## Note:Similar to LYC1 Lysine acetyltransferase (Yarrowia lipolytica (strain CLIB 122 / E 150)) (LYC1), Yarrowia lipolytica [YALI_ATCC20460_E002470.1]

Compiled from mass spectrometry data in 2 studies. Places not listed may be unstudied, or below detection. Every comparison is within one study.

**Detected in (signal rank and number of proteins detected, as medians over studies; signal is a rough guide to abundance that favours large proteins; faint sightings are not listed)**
• cultured cells | #1400 of 4300 (2 studies, 920 to 1800)

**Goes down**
• 23 h vs 8 h, in Yarrowia lipolytica W29 cells in a time-course culture: 2.8x (n=2)
• 29 h vs 8 h, in Yarrowia lipolytica W29 cells in a time-course culture: 2.8x (n=2)
• 50 h vs 8 h, in Yarrowia lipolytica W29 cells in a time-course culture: 2.7x (n=3)